# Venom proteome of the Nubian spitting cobra (Naja nubiae)

Commercially obtained venom pooled from several Nubian spitting cobras was digested with trypsin and analysed by label-free LC-MS/MS. Peptides were searched against all snake sequences in UniProt. Because this species has few sequences of its own, proteins are named after the closest homologues in other snakes.

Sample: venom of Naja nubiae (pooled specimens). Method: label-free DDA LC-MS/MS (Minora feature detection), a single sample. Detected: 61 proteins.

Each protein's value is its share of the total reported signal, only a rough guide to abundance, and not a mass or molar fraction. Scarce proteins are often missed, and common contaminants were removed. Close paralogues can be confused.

{"id": "P01468", "description": "Cytotoxin 1", "abundance (%)": 36}
{"id": "P01456", "description": "Cytotoxin 1", "abundance (%)": 29}
{"id": "P01426", "description": "Short neurotoxin 1", "abundance (%)": 8.7}
{"id": "P14556", "description": "Basic phospholipase A2 nigexine", "abundance (%)": 7.3}
{"id": "P00603", "description": "Basic phospholipase A2 CM-II", "abundance (%)": 4.8}
{"id": "P25517", "description": "Cytotoxin 5", "abundance (%)": 3.8}
{"id": "P01470", "description": "Cytotoxin 3", "abundance (%)": 2.6}
{"id": "P01431", "description": "Short neurotoxin 1", "abundance (%)": 1.1}
{"id": "P00605", "description": "Phospholipase A2 'basic'", "abundance (%)": 0.83}
{"id": "P01400", "description": "Weak toxin S4C11", "abundance (%)": 0.79}
{"id": "Q9PVK7", "description": "Zinc metalloproteinase-disintegrin-like cobrin", "abundance (%)": 0.71}
{"id": "P61899", "description": "Venom nerve growth factor", "abundance (%)": 0.62}
{"id": "P01452", "description": "Cytotoxin 4", "abundance (%)": 0.47}
{"id": "Q9I900", "description": "Acidic phospholipase A2 D", "abundance (%)": 0.46}
{"id": "Q5YF89", "description": "Venom nerve growth factor 2", "abundance (%)": 0.33}
{"id": "P01401", "description": "Weak toxin CM-11", "abundance (%)": 0.32}
{"id": "A0A8C6X9A7", "description": "Endonuclease domain-containing 1 protein", "abundance (%)": 0.18}
{"id": "P00986", "description": "Kunitz-type serine protease inhibitor 2", "abundance (%)": 0.17}
{"id": "Q10749", "description": "Snake venom metalloproteinase-disintegrin-like mocarhagin", "abundance (%)": 0.16}
{"id": "A0A8C6XIZ9", "description": "Uncharacterized protein", "abundance (%)": 0.095}
{"id": "P0DSN1", "description": "Naniproin", "abundance (%)": 0.066}
{"id": "A0A8C6V9N4", "description": "L-amino-acid oxidase", "abundance (%)": 0.065}
{"id": "P01432", "description": "Short neurotoxin 3", "abundance (%)": 0.063}
{"id": "P0DL15", "description": "Cysteine-rich venom protein annuliferin-b", "abundance (%)": 0.054}
{"id": "Q91132", "description": "Cobra venom factor", "abundance (%)": 0.049}
{"id": "A0A8C6Y1Y2", "description": "ShKT domain-containing protein", "abundance (%)": 0.047}
{"id": "A0A2I4HXH5", "description": "Snake venom 5'-nucleotidase", "abundance (%)": 0.045}
{"id": "A0A2D0TC04", "description": "Venom phosphodiesterase", "abundance (%)": 0.043}
{"id": "A0A8C6XIQ9", "description": "Uncharacterized protein", "abundance (%)": 0.037}
{"id": "Q7T1K6", "description": "Cysteine-rich venom protein natrin-1", "abundance (%)": 0.036}
{"id": "P82885", "description": "Thaicobrin", "abundance (%)": 0.028}
{"id": "VEGFA", "description": "Vascular endothelial growth factor A", "abundance (%)": 0.023}
{"id": "D5LMJ3", "description": "Zinc metalloproteinase-disintegrin-like atrase-A", "abundance (%)": 0.016}
{"id": "TNFRSF11B", "description": "TNF receptor superfamily member 11b", "abundance (%)": 0.016}
{"id": "D3TTC1", "description": "Zinc metalloproteinase-disintegrin-like kaouthiagin-like", "abundance (%)": 0.012}
{"id": "P01455", "description": "Cytotoxin 1", "abundance (%)": 0.0097}
{"id": "P00601", "description": "Acidic phospholipase A2 DE-III", "abundance (%)": 0.0091}
{"id": "Q92084", "description": "Neutral phospholipase A2 muscarinic inhibitor", "abundance (%)": 0.0085}
{"id": "P60589", "description": "Nawaprin", "abundance (%)": 0.0077}
{"id": "A0A8C6XYH4", "description": "Glutathione peroxidase", "abundance (%)": 0.0069}
{"id": "PLBD1", "description": "Phospholipase B domain containing 1", "abundance (%)": 0.0065}
{"id": "P83345", "description": "Cytotoxin sagitoxin", "abundance (%)": 0.0061}
{"id": "MANF", "description": "Mesencephalic astrocyte derived neurotrophic factor", "abundance (%)": 0.0058}
{"id": "A0A8C7DVT3", "description": "5'-nucleotidase", "abundance (%)": 0.0046}
{"id": "A0A8C7E4H5", "description": "Complement C3", "abundance (%)": 0.0041}
{"id": "A0A8C6YFU2", "description": "C-type lectin domain-containing protein", "abundance (%)": 0.0036}
{"id": "A0A8C6XEK1", "description": "Complement C3", "abundance (%)": 0.0035}
{"id": "A0A8C6X8U0", "description": "Albumin domain-containing protein", "abundance (%)": 0.0032}
{"id": "A0A8C6VSX0", "description": "Ig-like domain-containing protein", "abundance (%)": 0.0024}
{"id": "PLAT", "description": "Plasminogen activator, tissue type", "abundance (%)": 0.0021}
{"id": "A0A8C6X343", "description": "UPAR/Ly6 domain-containing protein", "abundance (%)": 0.0015}
{"id": "A0A8C7DXB0", "description": "Complement C3", "abundance (%)": 0.0014}
{"id": "A0A8C6Y6B8", "description": "Peptidase S1 domain-containing protein", "abundance (%)": 0.001}
{"id": "CBLIF", "description": "Cobalamin binding intrinsic factor", "abundance (%)": 0.00065}
{"id": "A0A8C7E4F1", "description": "Uncharacterized protein", "abundance (%)": 0.00064}
{"id": "IGF1", "description": "Insulin like growth factor 1", "abundance (%)": 0.00062}
{"id": "P0DL16", "description": "Cysteine-rich venom protein mossambin", "abundance (%)": 0.00048}
{"id": "P80245", "description": "Cytotoxin 6", "abundance (%)": 0.00045}
{"id": "ACHE", "description": "Acetylcholinesterase (Cartwright blood group)", "abundance (%)": 0.00045}
{"id": "IGHM", "description": "Immunoglobulin heavy constant mu", "abundance (%)": 0.00033}
{"id": "A0A8C6Y103", "description": "Ig-like domain-containing protein", "abundance (%)": 7.2e-05}

Two cytotoxins dominate, followed by a short neurotoxin and basic phospholipase A2s such as nigexine and CM-II. Together these give the cytotoxin-plus-PLA2 makeup typical of African spitting cobras. Minor components include cysteine-rich secretory proteins, nerve growth factors, L-amino-acid oxidase and cobra venom factor. Values are each protein's share of the summed abundance of all proteins detected in the sample, not absolute amounts.